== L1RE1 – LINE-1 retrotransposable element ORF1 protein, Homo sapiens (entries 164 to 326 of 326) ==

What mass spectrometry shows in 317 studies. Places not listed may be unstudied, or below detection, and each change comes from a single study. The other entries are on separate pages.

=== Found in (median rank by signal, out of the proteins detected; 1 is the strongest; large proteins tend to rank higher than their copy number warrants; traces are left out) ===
• kidney tubular epithelial cells  rank 6200 of 9200 (1 study)

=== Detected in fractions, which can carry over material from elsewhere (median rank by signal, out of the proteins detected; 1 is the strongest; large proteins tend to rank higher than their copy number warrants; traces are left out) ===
• Huh7 cells, polysomes (Homo sapiens with Zika virus)  rank 110 of 960 (1 study)
• Huh7 cells, polysomes (Homo sapiens with Poliovirus)  rank 120 of 990 (1 study)
• Huh7 cells, polysomes  rank 120 of 990 (1 study)
• Huh7 cells, polysomes (Homo sapiens with Dengue virus)  rank 130 of 880 (1 study)
• OE21 cells, culture medium  rank 180 of 1200 (1 study)
• NCI-H358 tumoroids, extracellular matrix extract  rank 430 of 2500 (1 study)
• MCF-7 cells, extracellular vesicles  rank 470 of 2400 (2 studies, 290 to 660)
• Huh7 cells, culture medium  rank 410 of 1400 (1 study)
• NCI-H358 cells in decellularized lung scaffold, extracellular matrix extract (Homo sapiens with Rattus norvegicus)  rank 710 of 3000 (1 study)
• NCCIT cells, membranes  rank 870 of 3400 (1 study)
• KM12L4a cells, culture medium  rank 810 of 2700 (1 study)
• HEK293T cells, microsomes  rank 1500 of 6400 (1 study)

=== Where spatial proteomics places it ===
• nucleus  U2OS cells
• stress granule  HEK293 cells

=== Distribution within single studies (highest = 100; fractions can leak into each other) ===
• esophagus cancer cell lines 100, prostate cancer cell lines 89, upper aerodigestive tract cancer cell lines 73, liver cancer cell lines 41, down to soft tissue cancer cell lines 9
• induced pluripotent stem cells 100, embryoid bodies 30, foreskin fibroblasts 19
• induced pluripotent stem cells 100, HT-29 cells 52, RKO cells 11
• embryonic stem cells 100, embryoid bodies 48, foreskin fibroblasts 41
• embryonic stem cells 100, embryoid bodies 54, foreskin fibroblasts 36
• KYSE-270 cells 100, TT cells 48, SU.86.86 cells 34, COR-L24 cells 28
• 2102Ep cells 100, embryonic stem cells 11
• CAL-33 cells 100, HEK293T cells 30, Jurkat cells 24, SK-N-AS cells 4
• U2OS cells 100, HEK293T cells 59, RPE1 cells 20, HCT116 cells 7
• HuH-6 cells 100, Huh7 cells 88, SNU-182 cells 76, HuH-1 cells 47, down to PH5CH hepatocytes 1
• MCF7 cells 100, A431 cells 41, SK-MEL-2 cells 12, NCI-H1975 cells 12, down to BLM cells 1
• Huh-6 cells 100, Huh7 cells 88, SNU-182 cells 75, HuH-1 cells 47, down to PH5CH cells 1
• NCI-H1975 cells culture medium 100, NCI-H23 cells culture medium 20
• K562 cells 100, NOMO-1 cells 34, MOLM-16 cells 33
• fractions of HEK293T cells: microsomes 100, REEP5-positive ER membrane vesicles 90, whole 43
• fractions of HEK293T cells: microsomes 100, SEC61b-positive ER membrane vesicles 41, whole 25

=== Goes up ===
• BRAF-inhibitor-resistant A375R vs parental A375, both DMSO-treated — BRAF-inhibitor-resistant human A375R melanoma cells selected with PLX4032 vs human A375 melanoma cells — 1.6-fold (n=4)
• Torin plus CK2 inhibitor vs Torin alone — cultured human cells (FamB set) — 1.4-fold (n=4)
• DAP5 shRNA knockdown vs non-targeting shRNA — human H9 embryonic stem cells grown on Matrigel after passage on mouse feeder fibroblasts — 2.1-fold (n=4)
• neoplastic parenchyma vs histologically healthy acinar parenchyma — microdissected parenchymal regions of pancreas from pancreatic ductal adenocarcinoma patients — 9.7-fold (n=9)
• invasive carcinoma vs FOXJ1-negative epithelium — laser-microdissected epithelial cells from human fallopian tube lesions and high-grade serous carcinoma — 6.7-fold (n=6)
• 5 µM FRB44 vs untreated — patient-derived GNS166 glioma stem cells cultured as adherent neural stem cell cultures — quantified only in FRB44 (n=4)
• 5 µM FRB56 vs untreated — patient-derived GNS166 glioma stem cells cultured as adherent neural stem cell cultures — quantified only in FRB56 (n=4)
• YRDC knockdown vs control knockdown, both in high threonine medium — human GSC456 glioblastoma stem cells — 1.7-fold (n=4)
• E326K GCase overexpression vs empty vector — human Flp-In T-REx HEK293 cells inducibly expressing V5-FLAG-tagged GCase or empty vector — 1.4-fold (n=2)
• PHD2 and GSTP1 double knockout vs control — human HT29 colorectal cancer cells — 2.2-fold (n=3)
• iPSC 201B7 vs parental dermal fibroblasts — human induced pluripotent stem cells 201B7 vs human dermal fibroblasts HDF1388 in culture — quantified only in iPSC (n=3)
• day 1 vs day 0 of doxycycline-induced NGN3 differentiation — human NGN3-inducible iPSC-derived neurons (NGN3m line) differentiated in culture — 1.8-fold (n=3)
• chronic BRAF-inhibitor resistant vs parental, both DMSO-treated — human K029A melanoma cells — 7.1-fold (n=3)
• squamous cell carcinoma vs adenocarcinoma — primary non-small cell lung tumours from patients — 4.7-fold (n=24)
• signet ring carcinoma cells vs non-cancerous epithelial cells — laser-microdissected cells from formalin-fixed prostate tissue of a patient with signet ring cell carcinoma — 4.2-fold (n=3)
• ZNF217 knockout vs wild type — human RC-K8 lymphoma cell clones — 1.5-fold (n=4)
• 500 nM decitabine vs untreated — human SKOV3-IP1 ovarian cancer cells — 2.5-fold (n=3)
• MZ1-resistant vs parental — human SUM159 breast cancer cells — 1.7-fold (n=4)
• SW620 vs SW480 cells — human SW620 colorectal adenocarcinoma cells vs human SW480 colorectal adenocarcinoma cells — 1.5-fold (n=3)
• 2% DMSO vs N2B27 medium without DMSO — human naive pluripotent stem cells differentiated in 2D culture toward trophectoderm — 2.5-fold

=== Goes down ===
• long-term zinc treatment vs untreated — human 22Rv1 prostate cancer cells — 4.9-fold (n=3)
• CR-1-31-B (10 nM, 36 h) vs DMSO — human A375 melanoma cells — 2.5-fold (n=4)
• CR-1-31-B (10 nM, 36 h) vs DMSO — BRAF-inhibitor-resistant human A375R melanoma cells selected with PLX4032 — 2-fold (n=4)
• differentiated cells vs stem cells — differentiated epithelial cells of human colon organoids grown in vitro vs stem cells of human colon organoids grown in vitro — 1.6-fold (n=3)
• cortical organoids (IDMA medium) vs undifferentiated iPSCs — 10-week cortical organoids differentiated from human induced pluripotent stem cells vs human induced pluripotent stem cells (UCLiOO017-A-1 line) — quantified only in iPSC (n=3)
• 3D bioreactor vs 2D plate culture, exomeres — conditioned medium of human DiFi colorectal cancer cells — 7-fold (n=3)
• 3D bioreactor vs 2D plate culture, supermeres — conditioned medium of human DiFi colorectal cancer cells — quantified only in Supermere 2D (n=3)
• embryoid bodies vs iPSCs — embryoid bodies differentiated from human hi12 iPSCs vs human hi12 induced pluripotent stem cells — 3.4-fold (n=3)
• embryoid body differentiation vs undifferentiated stem cells — embryoid bodies differentiated from human H9 embryonic stem cells vs human H9 embryonic stem cells — 2.1-fold (n=3)
• embryoid body differentiation vs undifferentiated stem cells — embryoid bodies differentiated from human HS980 embryonic stem cells vs human HS980 embryonic stem cells — 1.9-fold (n=3)
• gefitinib-resistant HCC827/GR vs parental HCC827 — human HCC827 lung adenocarcinoma cells — 1.5-fold (n=3)
• COX6B1 knockout vs wild type — human HEK293 cells — 2-fold (n=3)
• ATP5F1B knockout vs wild type — human HEK293 cells — 1.6-fold (n=3)
• NDUFAF4 knockout vs wild type — human HEK293T cells — 1.6-fold (n=3)
• TIMMDC1 knockout vs wild type — human HEK293T cells — 1.8-fold (n=3)
• ATP5PD knockout vs wild type — human HEK293T cells — 1.6-fold (n=3)
• MLN4924 vs DMSO in complete medium — human HEK293T cells — 1.6-fold (n=4)
• poliovirus (3 h) vs mock — polysomes isolated from human Huh7 cells — 1.5-fold (n=3)
• serum starvation (0.01% FBS, 1 day) vs complete medium — proliferative early-passage human IMR90 lung fibroblasts — 1.7-fold (n=3)
• induced hepatocytes vs iPSCs, both control — induced hepatocytes differentiated from human iPSCs in culture vs human induced pluripotent stem cells — 3.4-fold (n=5)
• Ngn2-induced neurons (18 days) vs hiPSCs — human hiPSC-derived Ngn2-induced neurons vs human hiPSCs — 52-fold (n=2)
• day 1 vs day 0 of neuronal differentiation — H9 human embryonic stem cells differentiating into induced neurons by NGN2 induction — 1.4-fold (n=2)
• day 2 vs day 0 of neuronal differentiation — H9 human embryonic stem cells differentiating into induced neurons by NGN2 induction — 2.6-fold (n=2)
• day 4 vs day 0 of neuronal differentiation — H9 human embryonic stem cells differentiating into induced neurons by NGN2 induction — 5.7-fold (n=2)
• day 6 vs day 0 of neuronal differentiation — H9 human embryonic stem cells differentiating into induced neurons by NGN2 induction — 10-fold (n=2); this study has 3 more such comparisons
• day 7 of neuronal induction vs undifferentiated iPSCs — human iPSC-derived cells carrying doxycycline-inducible NGN2, cultured feeder-free — 6.3-fold (n=3)
• day 14 of neuronal induction vs undifferentiated iPSCs — human iPSC-derived cells carrying doxycycline-inducible NGN2, cultured feeder-free — 9.2-fold (n=3)
• day 60 vs day 5 of maturation, cTnC D65A mutant — human iPSC-derived cardiomyocytes — 9.3-fold (n=3)
• day 17 of differentiation vs day 0 — human induced pluripotent stem cells differentiated into keratinocytes in culture — 8.2-fold (n=5)
• day 3 of neuronal differentiation vs undifferentiated iPSCs — human KOLF2.1J iPSCs differentiated into neurons in culture — 5.4-fold (n=5)
• day 7 of neuronal differentiation vs undifferentiated iPSCs — human KOLF2.1J iPSCs differentiated into neurons in culture — 11-fold (n=5)
• day 10 of neuronal differentiation vs undifferentiated iPSCs — human KOLF2.1J iPSCs differentiated into neurons in culture — 14-fold (n=5)
• day 14 of neuronal differentiation vs undifferentiated iPSCs — human KOLF2.1J iPSCs differentiated into neurons in culture — 15-fold (n=5)
• day 21 of neuronal differentiation vs undifferentiated iPSCs — human KOLF2.1J iPSCs differentiated into neurons in culture — 8.7-fold (n=5)
• day 5 vs day 0 of doxycycline-induced NGN3 differentiation — human NGN3-inducible iPSC-derived neurons (NGN3m line) differentiated in culture — 2-fold (n=3)
• day 5 vs day 3 of doxycycline-induced NGN3 differentiation — human NGN3-inducible iPSC-derived neurons (NGN3m line) differentiated in culture — 2.6-fold (n=3)
• differentiation day 1 (24 h) vs proliferating myoblasts (day -1) — immortalized human KM155C25 skeletal muscle satellite cells — 1.4-fold (n=3)
• lymphocyte-rich hepatocellular carcinoma vs adjacent normal tissue — formalin-fixed paraffin-embedded liver tissue from patients with hepatocellular carcinoma — 2.8-fold (n=13)
• co-culture with neural progenitor cells vs spheroids alone — human MCF-7 breast cancer cells FACS-sorted from 3D spheroids — 1.3-fold (n=4)
• STARD7 shRNA knockdown vs control shRNA — human MCF7 breast cancer cells — 3.3-fold (n=3)
• Melbourne Medium vs conventional DMEM, both in 2D culture — human MCF-7 breast cancer cells — 1.5-fold (n=4)
• tamoxifen-resistant (TAMR) vs parental, both serum-starved and unstimulated — human MCF7 breast cancer cells — 2.8-fold (n=3)
• tamoxifen-resistant (TAMR) cells with 4-hydroxytamoxifen vs parental cells in normal medium — human MCF7 breast cancer cells — 2.1-fold (n=3)
• compound T (48 h) vs DMSO — human NCI-H660 cells — 1.5-fold (n=3)
• KANSL2 overexpression vs empty-vector control — human NCI-H929 multiple myeloma cells — 1.3-fold (n=4)
• radioresistant OE33R vs parental radiosensitive OE33P — human OE33 oesophageal adenocarcinoma cells — 2.9-fold (n=4)
• KSFM vs MEM culture medium in RWPE-1 cells — human RWPE-1 benign prostate epithelial cells — 1.6-fold (n=3)
• 4 days vs 0 min of differentiation — human pluripotent stem cells differentiating into cerebral organoids — 1.8-fold (n=4)
• 8 days vs 0 min of differentiation — human pluripotent stem cells differentiating into cerebral organoids — 2.1-fold (n=4)
• acidic pH 6.4 vs pH 7.4, both in hypoxia — human SW1222 colorectal cancer cells — 1.7-fold (n=3)
• 100 mM ethanol for 48 h vs untreated — human VL-17A cells (HepG2 derivative overexpressing alcohol dehydrogenase and CYP2E1) — 1.6-fold (n=5)

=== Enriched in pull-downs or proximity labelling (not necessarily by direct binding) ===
• anti-SND1 pull-down vs IgG, uninfected cells — co-immunoprecipitations from human A549-ACE2 cells — 3.8-fold (n=2)
• anti-SND1 pull-down vs IgG, SARS-CoV-2 infected cells — co-immunoprecipitations from human A549-ACE2 cells — 2.8-fold (n=2)
• anti-ORF1p pull-down vs mouse IgG pull-down, tumor tissue — pull-downs from colon adenocarcinoma tumor tissue of a patient — quantified only in anti-ORF1p tumor (n=3)
• SpCas9-Flag pull-down vs negative control pull-down — anti-FLAG pull-downs from human DU145 cells — 4.4-fold (n=3)
• ADAR1 p110 wild-type bait vs GFP control bait, no interferon — tagged-bait pull-downs from human Flp-In T-REx 293 cells — quantified only in p110 WT untreated (n=3)
• ADAR1 p110 wild-type bait vs GFP control bait, interferon treated — tagged-bait pull-downs from human Flp-In T-REx 293 cells — quantified only in p110 WT IFN (n=3)
• ADAR1 p150 wild-type bait vs GFP control bait, interferon treated — tagged-bait pull-downs from human Flp-In T-REx 293 cells — quantified only in p150 WT IFN (n=3)
• UV crosslinked vs non-crosslinked — poly(A) RNA-bound proteins from mitochondria isolated from 4-thiouridine-labelled human HEK293e cells — quantified only in crosslinked (n=6)
• AMP-Rlig1 pull-down vs bead control, unstressed cells — pull-downs with recombinant AMP-Rlig1 from lysates of human HEK293 Rlig1-knockout cells vs pull-downs with beads alone from lysates of human HEK293 Rlig1-knockout cells — 11-fold (n=3)
• K57A-Rlig1 pull-down vs bead control, unstressed cells — pull-downs with recombinant K57A-Rlig1 from lysates of human HEK293 Rlig1-knockout cells vs pull-downs with beads alone from lysates of human HEK293 Rlig1-knockout cells — 6.7-fold (n=3)
• AMP-Rlig1 pull-down vs bead control, menadione-treated cells — pull-downs with recombinant AMP-Rlig1 from lysates of human HEK293 Rlig1-knockout cells vs pull-downs with beads alone from lysates of human HEK293 Rlig1-knockout cells — 8.7-fold (n=3)
• K57A-Rlig1 pull-down vs bead control, menadione-treated cells — pull-downs with recombinant K57A-Rlig1 from lysates of human HEK293 Rlig1-knockout cells vs pull-downs with beads alone from lysates of human HEK293 Rlig1-knockout cells — 5.1-fold (n=3)
• wild-type eGFP-FUS co-IP vs FLAG-eGFP control co-IP — anti-GFP co-IPs from human HEK293T cells expressing eGFP-tagged proteins — quantified only in WT FUS (n=3)
• organic solvent extraction followed by Ti4+-IMAC capture vs total cell lysate — human 293T cells — 22-fold (n=3)
• K1 anti-dsRNA antibody pull-down vs control — anti-dsRNA antibody pull-downs from human HEK293T cell lysate — 2.7-fold (n=4)
• HA-tagged IGF2BP2 pull-down vs empty-vector control pull-down, mock-infected — anti-HA pull-downs from human Huh7.5 hepatoma cells — quantified only in IGF2BP2 mock (n=5)
• HA-tagged IGF2BP2 pull-down vs empty-vector control pull-down, Zika virus-infected — anti-HA pull-downs from human Huh7.5 hepatoma cells — quantified only in IGF2BP2 ZIKV (n=5)
• probe BG135 pull-down vs control beads — streptavidin bead pull-downs from lysate of human INA-6 myeloma cells — quantified only in probe BG135 (n=3)
• anti-FUS IP vs anti-Flag control IP, wild-type, arsenite-stressed — immunoprecipitates from human induced pluripotent stem cells — quantified only in WT arsenite FUS IP (n=3)
• anti-FUS IP vs anti-Flag control IP, FUS P525L mutant, arsenite-stressed — immunoprecipitates from human induced pluripotent stem cells — quantified only in P525L arsenite FUS IP (n=3)
• anti-ORF1p pull-down vs mouse IgG pull-down, tumor tissue — pull-downs from liver metastasis tumor tissue of a patient with rectal adenocarcinoma — 600-fold (n=3)
• anti-ORF1p pull-down vs mouse IgG pull-down — pull-downs from Krukenberg carcinoma tumor tissue (ovary) of a patient, second affinity capture set with RNasin — quantified only in anti-ORF1p (n=3)
• V5-CT45 pull-down vs V5 alone — anti-V5 pull-downs from human OVCAR5 ovarian cancer cells — 4.6-fold (n=3)
• anti-PUM2 co-IP vs anti-IgG co-IP, with RNase A — antibody co-immunoprecipitates from human TCam-2 cells — quantified only in PUM2 co-IP (n=2)
• PARP1-GFP pull-down vs GFP alone, unirradiated — anti-GFP pull-downs from human U2OS (FRT) cells expressing GFP-tagged proteins — quantified only in PARP1 (n=4)
• PARP1-GFP pull-down vs GFP alone, both UV-C irradiated — anti-GFP pull-downs from human U2OS (FRT) cells expressing GFP-tagged proteins — quantified only in PARP1, UV (n=4)
• G3BP1-APEX vs NES-APEX pull-down, both with DMSO and arsenate stress — streptavidin pull-downs of APEX-biotinylated proteins from tetracycline-induced human U2OS cells under sodium arsenate stress — 2.3-fold (n=3)
• G3BP1-APEX vs NES-APEX pull-down, both with QUMA-1 and arsenate stress — streptavidin pull-downs of APEX-biotinylated proteins from tetracycline-induced human U2OS cells under sodium arsenate stress — 2.9-fold (n=4)
• RPA70 pull-down vs IgG control — anti-RPA70 immunoprecipitates from FACS-sorted G1-phase human U-2 OS FUCCI cells vs anti-IgG control immunoprecipitates from FACS-sorted G1-phase human U-2 OS FUCCI cells — 12-fold (n=4)

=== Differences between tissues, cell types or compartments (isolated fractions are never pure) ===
• embryonal carcinoma cells vs foreskin fibroblasts — Homo sapiens — quantified only in EC cells (n=3)
• CAF secretome vs colorectal cancer cell secretome — Homo sapiens culture medium — 1.6-fold lower (n=9)
• cancer-associated fibroblasts vs cancer cell lines — Homo sapiens — 7.2-fold lower (n=3)
• exomeres vs extracellular vesicle pellet, 2D culture — conditioned medium of human DiFi colorectal cancer cells — quantified only in Exomere 2D (n=3)
• supermeres vs extracellular vesicle pellet, 2D culture — conditioned medium of human DiFi colorectal cancer cells — quantified only in Supermere 2D (n=3)
• embryonic stem cells vs foreskin fibroblasts — Homo sapiens — quantified only in hESCs (n=3)
• fibroblasts vs iPSCs — Homo sapiens — 5.3-fold lower (n=3)
• foreskin fibroblasts vs H9 embryonic stem cells — Homo sapiens — 2.4-fold lower (n=3)
• foreskin fibroblasts vs HS980 embryonic stem cells — Homo sapiens — 2.8-fold lower (n=3)
• nuclear fraction vs cytoplasmic fraction — Homo sapiens HEK293F cells — 1.5-fold higher (n=4)
• microsomes vs cell lysate — human HEK293T cells expressing cleavable epitope-tagged REEP5 — 2.3-fold higher (n=3)
• microsomes vs cell lysate — human HEK293T cells expressing cleavable epitope-tagged SEC61b — 3.8-fold higher (n=3)
• HLE cells vs PH5CH hepatocytes — Homo sapiens — 24-fold higher (n=3)
• HT-29 cells vs iPSCs — Homo sapiens — 1.9-fold lower (n=3)
• Huh-7 Lunet hepatoma cells vs HEK293 cells — Homo sapiens — quantified only in Huh-7 Lunet (n=4)
• HUVECs vs iPSCs — Homo sapiens — quantified only in iPSC (n=3)
• hiPS cells vs HEK293 cells, both carrying inducible KRAB-dCas9 — Homo sapiens — 2.5-fold higher (n=3)
• KURAMOCHI vs CAOV3 cells — Homo sapiens — 1.9-fold lower (n=6)
• MCF-7 vs HEK293 cells — Homo sapiens — 18-fold higher (n=3)
• PC3 vs 22RV1 cells, both vehicle controls in full medium — Homo sapiens — 4.2-fold lower (n=2)
• RKO cells vs iPSCs — Homo sapiens — 9-fold lower (n=3)

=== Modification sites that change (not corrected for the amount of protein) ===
• S18 phosphorylation (Q9UN81): CT45 siRNA vs control siRNA, untreated — human 59M ovarian cancer cells — 2.6-fold lower (n=4)
• S18 phosphorylation (Q9UN81): cisplatin for 24 h vs untreated, V5-CT45 cells — human OVCAR5 ovarian cancer cells — 1.5-fold lower (n=4)
• S18 phosphorylation (Q9UN81): copanlisib plus subasumstat (24 h) vs vehicle control (24 h) — human pancreatic ductal adenocarcinoma cells — 1.6-fold higher (n=3)
• S18 phosphorylation (Q9UN81): DYRK1A(WT)-SFB overexpression vs parental — human RPE-1 retinal pigment epithelial cells — 1.4-fold higher (n=4)
• S18 phosphorylation (Q9UN81): kinase-dead DYRK1A(K188R)-SFB vs wild-type DYRK1A-SFB overexpression — human RPE-1 retinal pigment epithelial cells — 1.4-fold lower (n=4)
• S18 phosphorylation (Q9UN81): 4 days vs 0 min of differentiation — human pluripotent stem cells differentiating into cerebral organoids — 1.8-fold lower (n=4)
• S18 phosphorylation (Q9UN81): 8 days vs 0 min of differentiation — human pluripotent stem cells differentiating into cerebral organoids — 2.2-fold lower (n=4)
• S27 phosphorylation (Q9UN81): 8 days vs 0 min of differentiation — human pluripotent stem cells differentiating into cerebral organoids — 1.8-fold lower (n=4)
• T203 phosphorylation (Q9UN81): 4 days vs 0 min of differentiation — human pluripotent stem cells differentiating into cerebral organoids — 1.5-fold lower (n=4)
• T203 phosphorylation (Q9UN81): 8 days vs 0 min of differentiation — human pluripotent stem cells differentiating into cerebral organoids — 1.9-fold lower (n=4)
• T203 phosphorylation (Q9UN81): MRTX1257 (72 h) vs DMSO — human SW837 colorectal cancer cells — 1.4-fold lower (n=4)